CYP2U1 – Cytochrome P450 2U1 in Homo sapiens [Q7Z449]

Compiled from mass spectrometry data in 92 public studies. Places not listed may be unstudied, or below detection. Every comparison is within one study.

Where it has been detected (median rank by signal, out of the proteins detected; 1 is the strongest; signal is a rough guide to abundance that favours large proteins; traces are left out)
  interventricular septum: #270 of 5400 (1 study)
  myocardium: #280 of 6000 (1 study)
  ARPE-19 cells: #2800 of 8300 (1 study)
  diffuse intrinsic pontine glioma cells: #2100 of 4100 (1 study)
  blastocyst: #2500 of 5800 (1 study)
  proximal tubular epithelial cells: #2800 of 6400 (1 study)
  MEL202 R625G-DEG cells: #3300 of 7900 (1 study)
  ovarian tumor: #3500 of 8900 (1 study)
  dermal fibroblasts: #3200 of 7100 (2 studies, 3000 to 3400)
  mesenchymal stem cells: #3000 of 6300 (1 study)
  temporal artery: #2500 of 4200 (1 study)
  valve interstitial cells: #3400 of 7600 (1 study)
  MRC-5 cells: #2400 of 3500 (1 study)
  synovial fibroblasts: #3200 of 6000 (1 study)
  adrenal gland: #3300 of 6300 (1 study)
  cultured adipocytes: #3200 of 6000 (1 study)
  glioma stem cells: #3900 of 8500 (2 studies, 3600 to 4300)
  MDA-MB-231 cells: #4100 of 9300 (2 studies, 3700 to 4500)
  Ewing sarcoma cells: #3800 of 7300 (1 study)
  bone marrow mesenchymal stromal cells: #3400 of 5800 (1 study)
  VCaP cells: #3700 of 7100 (1 study)
  IMR-90 cells: #3800 of 7500 (1 study)
  hepatocytes: #3100 of 4800 (2 studies, 2900 to 3300)
  pelvis bone marrow: #3400 of 5500 (1 study)
  astrocytes: #3500 of 5600 (1 study)
  iPSC-derived astrocytes: #3600 of 6000 (2 studies, 2800 to 4500)
  hepatic stellate cells: #3800 of 6400 (1 study)
  hTERT RPE-1 cells: #4200 of 7800 (2 studies, 2700 to 5600)
  22Rv1 cells: #3600 of 5800 (2 studies, 3200 to 4100)
  PC-3 cells: #4000 of 6900 (3 studies, 2000 to 5700)
  prostate cancer organoids: #4100 of 7100 (1 study)
  astrocytes (Homo sapiens with Human immunodeficiency virus 1 with Severe acute respiratory syndrome coronavirus 2): #3700 of 5600 (1 study)
  astrocytes (Homo sapiens with Severe acute respiratory syndrome coronavirus 2): #3700 of 5600 (1 study)
  N/TERT-1 keratinocytes: #4100 of 6900 (1 study)
  pancreatic islets: #4200 of 6900 (1 study)
  prostate cancer cells: #5000 of 9600 (1 study)
  HFFF2 cells (Homo sapiens with Human betaherpesvirus 5): #4200 of 6800 (1 study)
  thoracic aorta: #4300 of 6800 (1 study)
  GSC456 glioblastoma stem cells: #4400 of 7000 (1 study)
  iPSC-derived neural cells: #4900 of 8300 (1 study)
  fibroblasts (Homo sapiens with Human betaherpesvirus 5): #4400 of 6900 (1 study)
  fibroblasts (Homo sapiens with Murine respirovirus): #4700 of 7300 (1 study)
  fibroblasts: #4800 of 7300 (1 study)
  Merkel cell carcinoma xenograft tumor (Homo sapiens with Mus musculus): #5800 of 11000 (1 study)
  hESC-derived organoids: #4800 of 7200 (1 study)
  mesangial cells: #4700 of 6800 (1 study)
  iPSC-derived cardiac cells: #4700 of 6800 (1 study)
  LNCaP cells: #5000 of 7700 (2 studies, 4200 to 5800)
  breast: #4900 of 7300 (1 study)
  melanoma: #4900 of 7300 (1 study)
  articular chondrocytes: #5000 of 7200 (1 study)
  HEK293 cells: #5100 of 7500 (1 study)
  NCI-H660 cells: #5900 of 9500 (1 study)
  HFFF-TERT fibroblasts (Homo sapiens with Human betaherpesvirus 5): #5400 of 7800 (1 study)
  embryonic stem cells: #5800 of 9000 (1 study)
  SH-SY5Y cells: #6100 of 9500 (2 studies, 5900 to 6300)
  embryoid bodies: #6000 of 9000 (1 study)
  HCT116 cells: #7600 of 11000 (1 study)

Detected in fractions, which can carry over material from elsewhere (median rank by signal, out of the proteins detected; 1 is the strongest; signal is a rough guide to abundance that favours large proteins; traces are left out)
  metastatic melanoma tissue, extracellular vesicles: #1200 of 6000 (1 study)
  retinal pigment epithelium, mitochondria-enriched fraction: #1200 of 4100 (1 study)

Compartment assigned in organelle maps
  endoplasmic reticulum: MRC-5 cells, fibroblasts, HEK293 cells, SGBS adipocytes, iNeurons

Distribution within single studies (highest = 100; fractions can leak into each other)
  skin cancer cell lines 100, central nervous system cancer cell lines 94, bone cancer cell lines 85, thyroid cancer cells 78, down to esophagus cancer cell lines 35
  SK-BR-3 cells 100, HCC1187 cells 64, HCC1569 cells 60, LCC2 cells 60, down to HCC70 cells 42
  HCC1419 cells 100, MDA-MB-157 cells 99, T47D cells 66, SUM149PT cells 66, down to HCC38 cells 30
  MDA-MB-231 cells 100, HCC1599 cells 40, HCC2157 cells 40, BT-549 cells 32, down to MDA-MB-453 cells 21
  PF-382 cells 100, MOLT-13 cells 74, P12-ICHIKAWA cells 59, COG-LL-317 cells 46, down to Kasumi-2 cells 10

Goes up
  human 1BR3-hTERT immortalized fibroblasts; 6 Gy irradiation (48 h) vs untreated, in PBRM1 knockout cells: 1.6x (n=2)
  human A431 epidermoid carcinoma cells; gefitinib (48 h) vs untreated, both with control siRNA: 1.4x (n=3)
  cultured human cells; STM METTL3 inhibitor vs DMSO: 1.3x (n=4)
  patient-derived GNS166 glioma stem cells cultured as adherent neural stem cell cultures; 5 µM FRB44 vs untreated: 2x (n=4)
  patient-derived GNS166 glioma stem cells cultured as adherent neural stem cell cultures; 5 µM FRB56 vs untreated: 2.3x (n=4)
  human HEK293 cells; ATP5F1B knockout vs wild type: quantified only in ATP5F1B KO (n=3)
  human HEK293 wild-type cells; hypoxia (1% O2, 1 week) vs normoxia (21% O2): 1.7x (n=3)
  human HEK293T cells; chronic heat stress 39 °C for 4 days vs 37 °C, wild type: 2.1x (n=3)
  human HEK293T cells; chronic heat stress 39 °C for 4 days vs 37 °C, Hsp90α knockout: 2.8x (n=3)
  human HEK293T cells; chronic heat stress 39 °C for 4 days vs 37 °C, Hsp90β knockout: 3.6x (n=3)
  human HFF-1 foreskin fibroblasts; HCMV infection (72 h) vs mock, in wild-type cells: 1.9x (n=4)
  NP-40-insoluble fraction of human IMR90 lung fibroblasts; replicative senescent vs proliferative, both ATP-supplemented: 1.6x (n=4)
  human IMR90 lung fibroblasts; replicative senescence vs proliferative: 1.6x (n=4)
  human IMR90 lung fibroblasts; replicative senescence vs proliferative, both treated with 8 uM Bortezomib for 4 h: 1.5x (n=4)
  H9 human embryonic stem cells differentiating into induced neurons by NGN2 induction; day 2 vs day 0 of neuronal differentiation: 1.4x (n=2)
  H9 human embryonic stem cells differentiating into induced neurons by NGN2 induction; day 4 vs day 0 of neuronal differentiation: 1.3x (n=2)
  H9 human embryonic stem cells differentiating into induced neurons by NGN2 induction; day 6 vs day 0 of neuronal differentiation: 1.4x (n=2)
  H9 human embryonic stem cells differentiating into induced neurons by NGN2 induction; day 8 vs day 0 of neuronal differentiation: 1.6x (n=2); this study has 3 more such comparisons
  human H9 embryonic stem cell-derived induced neurons at day 20 of differentiation; ATG12 knockout vs wild type: 1.3x (n=4)
  human iPSC-derived cells carrying doxycycline-inducible NGN2, cultured feeder-free; day 7 of neuronal induction vs undifferentiated iPSCs: quantified only in Day 7 neurons (n=3)
  human iPSC-derived cells carrying doxycycline-inducible NGN2, cultured feeder-free; day 14 of neuronal induction vs undifferentiated iPSCs: quantified only in Day 14 neurons (n=3)
  immortalized human KM155C25 skeletal muscle satellite cells; differentiation day 3 (72 h) vs proliferating myoblasts (day -1): 1.3x (n=3)
  immortalized human KM155C25 skeletal muscle satellite cells; differentiation day 4 (96 h) vs proliferating myoblasts (day -1): 1.3x (n=3)
  human LNCaP cells grown in charcoal-stripped serum medium; 10 nM R1881 vs ethanol vehicle: 4.6x (n=3)
  human LNCaP cells; compound T (48 h) vs DMSO: 1.6x (n=3)
  human MDA-MB-231 breast cancer cells; palbociclib (7 days) vs DMSO, in serum-containing medium: 1.7x (n=2)
  human MDA-MB-231 breast cancer cells; palbociclib (7 days) vs DMSO, serum-free medium for the last 24 h: 1.6x (n=3)
  human OMM2.5 uveal melanoma cells expressing Cas9 with a doxycycline-inducible CDS2 sgRNA; doxycycline-induced CDS2 knockout vs DMSO vehicle: 1.4x (n=3)
  human PC3 prostate cancer cells vs human RWPE-1 benign prostate epithelial cells; PC3 prostate cancer cells vs benign RWPE-1 cells, both in MEM: 1.6x (n=3)
  human ReNcell neural stem cells differentiated into neurons; day 8 vs day 0 of neuronal induction, 2D culture: 1.4x (n=2)
  human ReNcell neural stem cells differentiated into neurons; day 18 vs day 0 of neuronal induction, 2D culture: 1.9x (n=2)
  human ReNcell neural stem cells differentiated into neurons; day 3 vs day 0 of neuronal induction, 3D culture: 1.3x (n=2)
  human ReNcell neural stem cells differentiated into neurons; day 18 vs day 0 of neuronal induction, 3D culture: 1.5x (n=2)
  in vitro differentiated human SGBS adipocytes; 10 µM TBBPA vs DMSO (8 days): 1.7x (n=4)
  in vitro differentiated human SGBS adipocytes; 10 µM TCBPA vs DMSO (8 days): 1.7x (n=4)
  human SH-SY5Y neuroblastoma cells; heterozygous USP7 knockout vs wild type, undifferentiated: 3.3x (n=3)
  human SH-SY5Y neuroblastoma cells; differentiation for 10 days vs undifferentiated, wild type: 2.6x (n=3)
  human U251 glioblastoma cells under continuous temozolomide treatment; temozolomide for 3 days vs untreated: 1.6x (n=5)
  human VCaP prostate cancer cells after 2 days in hormone-deprived medium; 1 nM R1881 for 14 h vs DMSO: 1.7x (n=3)
  human VCaP prostate cancer cells after 2 days in hormone-deprived medium; 1 nM R1881 for 28 h vs DMSO: 1.6x (n=3)
  human WI-38 fibroblast cells; aging vs control: 2.3x

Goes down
  surgically resected breast tissue from patients with triple-negative breast cancer; triple-negative breast tumor vs matched adjacent non-tumor tissue: 2.4x (n=9)
  human HCT116 cells with auxin-inducible degron-tagged UPF1; auxin-induced UPF1 depletion (24 h) vs DMSO: 1.5x (n=4)
  human HEK293 Flp-In T-REx cells with tetracycline-induced KRAS-APEX2 fusion; KRAS G13D vs wild-type KRAS expression: 2.2x (n=3)
  induced hepatocytes differentiated from human iPSCs in culture vs human induced pluripotent stem cells; induced hepatocytes vs iPSCs, both control: quantified only in iPSC control (n=5)
  human induced pluripotent stem cells 201B7 vs human dermal fibroblasts HDF1388 in culture; iPSC 201B7 vs parental dermal fibroblasts: 3.7x (n=3)
  human jejunal enteroids derived from adult stem cells; basal-out suspension culture vs Matrigel culture, both in differentiation medium for 6 days: 3.6x (n=4)
  human jejunal enteroids derived from adult stem cells; apical-out suspension culture vs Matrigel culture, both in differentiation medium for 6 days: 3.6x (n=4)
  in vitro differentiated human SGBS adipocytes; 10 µM TBBPS vs DMSO (4 days): 1.6x (n=4)
  in vitro differentiated human SGBS adipocytes; rosiglitazone vs DMSO (8 days): 2.4x (n=3)
  in vitro differentiated human SGBS adipocytes; 10 µM TBBPS vs DMSO (8 days): 1.6x (n=4)
  human UM-Chor1 chordoma cells expressing Cas9; TBXT-inhibiting DARPin D4 vs control DARPin E3_5, both with non-targeting sgRNA: 1.7x (n=3)
  human UM-Chor1 chordoma cells expressing Cas9; TBXT-inhibiting DARPin D4 vs control DARPin E3_5, both with IGFBP3 knockout: 2.3x (n=3)

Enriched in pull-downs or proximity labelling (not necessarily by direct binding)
  biotin-azide Neutravidin pull-downs of photo-crosslinked probe-labelled proteins from human SJSA-1 cells; OP-1 probe (10 µM) vs null probe (20 µM): quantified only in OP-1 probe (n=4)

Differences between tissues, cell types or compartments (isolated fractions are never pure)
  Homo sapiens CD4+ T cells; membrane/organelle fraction vs cytosol, resting cells: 2.5x higher (n=3)